== CBS Cystathionine beta-synthase, Sus scrofa ==

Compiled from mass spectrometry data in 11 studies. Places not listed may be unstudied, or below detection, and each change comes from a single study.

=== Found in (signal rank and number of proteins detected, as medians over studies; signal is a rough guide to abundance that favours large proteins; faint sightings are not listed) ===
• liver  no. 1000 of 3700 (2 studies, 520 to 1500)
• pancreatic ductal organoids  no. 1800 of 8300 (1 study)
• distal colon  no. 1300 of 3200 (1 study)
• pancreas  no. 2000 of 6500 (2 studies, 310 to 3700)
• cerebral cortex  no. 1700 of 4600 (1 study)
• endometrium  no. 1900 of 5100 (1 study)
• stomach pylorus  no. 1600 of 3000 (1 study)
• anterior pituitary cells  no. 4200 of 6400 (1 study)

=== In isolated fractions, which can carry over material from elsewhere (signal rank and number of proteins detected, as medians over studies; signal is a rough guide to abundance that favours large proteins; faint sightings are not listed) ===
• liver, microsomes  no. 360 of 1600 (1 study)

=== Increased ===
• 360 days vs 60 days of age [backfat of Ningxiang barrow pigs]: 1.9x (n=3)